Proteome of human meibomian gland carcinoma cells carrying an empty lentiviral vector (rows 1–268 of 3755)

Meibomian gland carcinoma is an aggressive sebaceous cancer of the eyelid. These cultured carcinoma cells were stably transduced with an empty lentiviral vector carrying EGFP and a puromycin-resistance gene, then selected with puromycin. They serve as the control for cells overexpressing thrombospondin-1 (THBS1), a secreted matricellular protein that the tumour is thought to suppress.

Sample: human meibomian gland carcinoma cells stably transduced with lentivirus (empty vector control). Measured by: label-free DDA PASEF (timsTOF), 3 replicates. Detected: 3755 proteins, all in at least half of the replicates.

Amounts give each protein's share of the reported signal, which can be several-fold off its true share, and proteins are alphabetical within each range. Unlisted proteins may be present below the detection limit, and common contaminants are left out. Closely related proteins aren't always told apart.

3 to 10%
ACTB (Actin, cytoplasmic 1)
VIM (Vimentin)

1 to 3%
AHNAK (Neuroblast differentiation-associated protein AHNAK)
ANXA2 (Annexin A2)
EEF1A1 (Elongation factor 1-alpha 1)
FLNA (Filamin-A)
GAPDH (Glyceraldehyde-3-phosphate dehydrogenase)
MYH9 (Myosin-9)
PKM (Pyruvate kinase PKM)
PLEC (Plectin)

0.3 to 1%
ACTN1 (Alpha-actinin-1)
ACTN4 (Alpha-actinin-4)
ALDOA (Fructose-bisphosphate aldolase A)
ANXA1 (Annexin A1)
ATP2B1 (Plasma membrane calcium-transporting ATPase 1)
CALD1 (Caldesmon)
CALR (Calreticulin)
CLTC (Clathrin heavy chain 1)
DYNC1H1 (Cytoplasmic dynein 1 heavy chain 1)
EEF2 (Elongation factor 2)
ENO1 (Alpha-enolase)
FERMT2 (Fermitin family homolog 2)
FLNB (Filamin-B)
FLNC (Filamin-C)
HSP90AB1 (Heat shock protein HSP 90-beta)
HSP90B1 (Endoplasmin)
HSPA5 (Endoplasmic reticulum chaperone BiP)
HSPA8 (Heat shock cognate 71 kDa protein)
LDHA (L-lactate dehydrogenase A chain)
LGALS1 (Galectin-1)
LMNA (Prelamin-A/C)
P4HB (Protein disulfide-isomerase)
SPTAN1 (Spectrin alpha chain, non-erythrocytic 1)
SPTBN1 (Spectrin beta chain, non-erythrocytic 1)
TAGLN (Transgelin)
TLN1 (Talin-1)
TPM4 (Tropomyosin alpha-4 chain)
TUBA1C (Tubulin alpha-1C chain)
TUBB6 (Tubulin beta-6 chain)
YWHAZ (14-3-3 protein zeta/delta)

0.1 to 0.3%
ACTR3 (Actin-related protein 3)
AKAP12 (A-kinase anchor protein 12)
ANPEP (Aminopeptidase N)
ANXA5 (Annexin A5)
ANXA6 (Annexin A6)
ARHGDIA (Rho GDP-dissociation inhibitor 1)
ATP5F1A (ATP synthase F(1) complex subunit alpha, mitochondrial)
ATP5F1B (ATP synthase F(1) complex subunit beta, mitochondrial)
CALU (Calumenin)
CANX (Calnexin)
CAP1 (Adenylyl cyclase-associated protein 1)
CAPN2 (Calpain-2 catalytic subunit)
CAPZA1 (F-actin-capping protein subunit alpha-1)
CAV1 (Caveolin-1)
CAVIN1 (Caveolae-associated protein 1)
CCT2 (T-complex protein 1 subunit beta)
CCT3 (T-complex protein 1 subunit gamma)
CCT8 (T-complex protein 1 subunit theta)
CERS2 (Ceramide synthase 2)
CFL1 (Cofilin-1)
CKAP4 (Cytoskeleton-associated protein 4)
CLIC4 (Chloride intracellular channel protein 4)
COL1A1 (Collagen alpha-1(I) chain)
COPA (Coatomer subunit alpha)
COPB1 (Coatomer subunit beta)
CSRP1 (Cysteine and glycine-rich protein 1)
CTSB (Cathepsin B)
CTTN (Src substrate cortactin)
CYB5R3 (NADH-cytochrome b5 reductase 3)
DPYSL2 (Dihydropyrimidinase-related protein 2)
DSP (Desmoplakin)
EEF1D (Elongation factor 1-delta)
EEF1G (Elongation factor 1-gamma)
EHD2 (EH domain-containing protein 2)
EIF4A1 (Eukaryotic initiation factor 4A-I)
FASN (Fatty acid synthase)
FKBP10 (Peptidyl-prolyl cis-trans isomerase FKBP10)
FN1 (Fibronectin)
FSCN1 (Fascin)
GANAB (Neutral alpha-glucosidase AB)
GDI2 (Rab GDP dissociation inhibitor beta)
GSN (Gelsolin)
GSTP1 (Glutathione S-transferase P)
H2AZ1 (Histone H2A.Z)
H2BC12 (Histone H2B type 1-K)
H4C1 (Histone H4)
HDLBP (Vigilin)
HNRNPA1 (Heterogeneous nuclear ribonucleoprotein A1)
HNRNPA2B1 (Heterogeneous nuclear ribonucleoproteins A2/B1)
HNRNPH1 (Heterogeneous nuclear ribonucleoprotein H)
HNRNPK (Heterogeneous nuclear ribonucleoprotein K)
HSP90AA1 (Heat shock protein HSP 90-alpha)
HSPA1A (Heat shock 70 kDa protein 1A)
HSPA4 (Heat shock 70 kDa protein 4)
HSPA9 (Stress-70 protein, mitochondrial)
HSPB1 (Heat shock protein beta-1)
HSPD1 (60 kDa heat shock protein, mitochondrial)
IQGAP1 (Ras GTPase-activating-like protein IQGAP1)
LDHB (L-lactate dehydrogenase B chain)
LMO7 (LIM domain only protein 7)
LRP1 (Prolow-density lipoprotein receptor-related protein 1)
MAP1B (Microtubule-associated protein 1B)
MAP4 (Microtubule-associated protein 4)
MSN (Moesin)
MVP (Major vault protein)
MYL12B (Myosin regulatory light chain 12B)
MYL6 (Myosin light polypeptide 6)
MYOF (Myoferlin)
NME1 (Nucleoside diphosphate kinase A)
NME2 (Nucleoside diphosphate kinase B)
NNMT (Nicotinamide N-methyltransferase)
NT5E (5'-nucleotidase)
PDIA3 (Protein disulfide-isomerase A3)
PDIA4 (Protein disulfide-isomerase A4)
PDIA6 (Protein disulfide-isomerase A6)
PFN1 (Profilin-1)
PGAM1 (Phosphoglycerate mutase 1)
PGK1 (Phosphoglycerate kinase 1)
PLIN3 (Perilipin-3)
PLS3 (Plastin-3)
PPIA (Peptidyl-prolyl cis-trans isomerase A)
PPIB (Peptidyl-prolyl cis-trans isomerase B)
PRDX1 (Peroxiredoxin-1)
PRKDC (DNA-dependent protein kinase catalytic subunit)
RACK1 (Small ribosomal subunit protein RACK1)
RCN1 (Reticulocalbin-1)
RNH1 (Ribonuclease inhibitor)
RPL10A (Large ribosomal subunit protein uL1)
RPL12 (Large ribosomal subunit protein uL11)
RPL3 (Large ribosomal subunit protein uL3)
RPL5 (Large ribosomal subunit protein uL18)
RPN1 (Dolichyl-diphosphooligosaccharide--protein glycosyltransferase subunit 1)
RPS3 (Small ribosomal subunit protein uS3)
RPS4X (Small ribosomal subunit protein eS4, X isoform)
RRBP1 (Ribosome-binding protein 1)
RTN4 (Reticulon-4)
SEPTIN11 (Septin-11)
SEPTIN9 (Septin-9)
SERPINH1 (Serpin H1)
STAT1 (Signal transducer and activator of transcription 1-alpha/beta)
TAGLN2 (Transgelin-2)
TKT (Transketolase)
TMSB10 (Thymosin beta-10)
TPI1 (Triosephosphate isomerase)
TPM1 (Tropomyosin alpha-1 chain)
TUBA4A (Tubulin alpha-4A chain)
TUBB (Tubulin beta chain)
TUBB3 (Tubulin beta-3 chain)
TXN (Thioredoxin)
UBA1 (Ubiquitin-like modifier-activating enzyme 1)
UCHL1 (Ubiquitin carboxyl-terminal hydrolase isozyme L1)
UGDH (UDP-glucose 6-dehydrogenase)
VCL (Vinculin)
VCP (Transitional endoplasmic reticulum ATPase)
WDR1 (WD repeat-containing protein 1)
YWHAE (14-3-3 protein epsilon)
ZZEF1 (Zinc finger ZZ-type and EF-hand domain-containing protein 1)

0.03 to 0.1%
AARS1 (Alanine--tRNA ligase, cytoplasmic)
ACLY (ATP-citrate synthase)
ARF4 (ADP-ribosylation factor 4)
ARPC1B (Actin-related protein 2/3 complex subunit 1B)
ARPC2 (Actin-related protein 2/3 complex subunit 2)
ATL3 (Atlastin-3)
ATP1A1 (Sodium/potassium-transporting ATPase subunit alpha-1)
ATP2A2 (Sarcoplasmic/endoplasmic reticulum calcium ATPase 2)
ATP2B4 (Plasma membrane calcium-transporting ATPase 4)
CAND1 (Cullin-associated NEDD8-dissociated protein 1)
CAPZB (F-actin-capping protein subunit beta)
CCT5 (T-complex protein 1 subunit epsilon)
CCT6A (T-complex protein 1 subunit zeta)
CCT7 (T-complex protein 1 subunit eta)
CD44 (CD44 antigen)
CLIC1 (Chloride intracellular channel protein 1)
COL1A2 (Collagen alpha-2(I) chain)
COL6A3 (Collagen alpha-3(VI) chain)
COPB2 (Coatomer subunit beta')
COPG1 (Coatomer subunit gamma-1)
CORO1C (Coronin-1C)
CTSD (Cathepsin D)
CYFIP1 (Cytoplasmic FMR1-interacting protein 1)
DBN1 (Drebrin)
DHX9 (ATP-dependent RNA helicase A)
DYNLL1 (Dynein light chain 1, cytoplasmic)
EEA1 (Early endosome antigen 1)
EIF4G1 (Eukaryotic translation initiation factor 4 gamma 1)
EIF5A (Eukaryotic translation initiation factor 5A-1)
EPRS1 (Bifunctional glutamate/proline--tRNA ligase)
EZR (Ezrin)
G6PD (Glucose-6-phosphate 1-dehydrogenase)
GARS1 (Glycine--tRNA ligase)
GBE1 (1,4-alpha-glucan-branching enzyme)
GFPT1 (Glutamine--fructose-6-phosphate aminotransferase [isomerizing] 1)
GNAI2 (Guanine nucleotide-binding protein G(i) subunit alpha-2)
GPI (Glucose-6-phosphate isomerase)
GSTO1 (Glutathione S-transferase omega-1)
HADHA (Trifunctional enzyme subunit alpha, mitochondrial)
HNRNPA3 (Heterogeneous nuclear ribonucleoprotein A3)
HNRNPU (Heterogeneous nuclear ribonucleoprotein U)
IARS1 (Isoleucine--tRNA ligase, cytoplasmic)
IFIT1 (Antiviral innate immune response effector IFIT1)
ILF3 (Interleukin enhancer-binding factor 3)
IPO5 (Importin-5)
ITGB1 (Integrin beta-1)
KIF5B (Kinesin-1 heavy chain)
KPNB1 (Importin subunit beta-1)
KRT19 (Keratin, type I cytoskeletal 19)
KRT7 (Keratin, type II cytoskeletal 7)
LIMA1 (LIM domain and actin-binding protein 1)
LMAN1 (Protein ERGIC-53)
MAP1A (Microtubule-associated protein 1A)
MDH2 (Malate dehydrogenase, mitochondrial)
MIF (Macrophage migration inhibitory factor)
MX1 (Interferon-induced GTP-binding protein Mx1)
MYH10 (Myosin-10)
MYO1C (Unconventional myosin-Ic)
NCL (Nucleolin)
NIBAN2 (Protein Niban 2)
NPM1 (Nucleophosmin)
PABPC1 (Polyadenylate-binding protein 1)
PDCD6IP (Programmed cell death 6-interacting protein)
PEBP1 (Phosphatidylethanolamine-binding protein 1)
PFKP (ATP-dependent 6-phosphofructokinase, platelet type)
PHGDH (D-3-phosphoglycerate dehydrogenase)
PRDX6 (Peroxiredoxin-6)
PRKCSH (Glucosidase 2 subunit beta)
PRPS1 (Ribose-phosphate pyrophosphokinase 1)
PSMD2 (26S proteasome non-ATPase regulatory subunit 2)
PYGB (Glycogen phosphorylase, brain form)
RAN (GTP-binding nuclear protein Ran)
RARS1 (Arginine--tRNA ligase, cytoplasmic)
RHOA (Transforming protein RhoA)
RPL15 (Large ribosomal subunit protein eL15)
RPL17 (Large ribosomal subunit protein uL22)
RPL4 (Large ribosomal subunit protein uL4)
RPL6 (Large ribosomal subunit protein eL6)
RPL7A (Large ribosomal subunit protein eL8)
RPLP2 (Large ribosomal subunit protein P2)
RPS11 (Small ribosomal subunit protein uS17)
RPS12 (Small ribosomal subunit protein eS12)
RPS18 (Small ribosomal subunit protein uS13)
RPS27A (Ubiquitin-ribosomal protein eS31 fusion protein)
RPS3A (Small ribosomal subunit protein eS1)
RPS6 (Small ribosomal subunit protein eS6)
RPSA (Small ribosomal subunit protein uS2)
S100A4 (Protein S100-A4)
SEC31A (Protein transport protein Sec31A)
SEPTIN2 (Septin-2)
SEPTIN7 (Septin-7)
SERBP1 (SERPINE1 mRNA-binding protein 1)
SH3BGRL3 (SH3 domain-binding glutamic acid-rich-like protein 3)
SND1 (Staphylococcal nuclease domain-containing protein 1)
STIP1 (Stress-induced-phosphoprotein 1)
SYNCRIP (Heterogeneous nuclear ribonucleoprotein Q)
TCP1 (T-complex protein 1 subunit alpha)
TGM2 (Protein-glutamine gamma-glutamyltransferase 2)
TPT1 (Translationally-controlled tumor protein)
TUBB2A (Tubulin beta-2A chain)
TUBB4B (Tubulin beta-4B chain)
TUFM (Elongation factor Tu, mitochondrial)
UGP2 (UTP--glucose-1-phosphate uridylyltransferase)
VAT1 (Synaptic vesicle membrane protein VAT-1 homolog)
VDAC1 (Non-selective voltage-gated ion channel VDAC1)
WARS1 (Tryptophan--tRNA ligase, cytoplasmic)
XRCC6 (X-ray repair cross-complementing protein 6)
YBX3 (Y-box-binding protein 3)
YWHAG (14-3-3 protein gamma)
YWHAQ (14-3-3 protein theta)
ZYX (Zyxin)

The most abundant proteins are mainly cytoskeletal and adhesion proteins, led by vimentin and cytoplasmic actin, followed by non-muscle myosin-9, AHNAK, filamins, plectin and talin. Glycolytic enzymes and ER chaperones such as BiP and endoplasmin also rank highly. The prominence of vimentin, transgelin and caldesmon points to a mesenchymal-like character for these carcinoma cells in culture.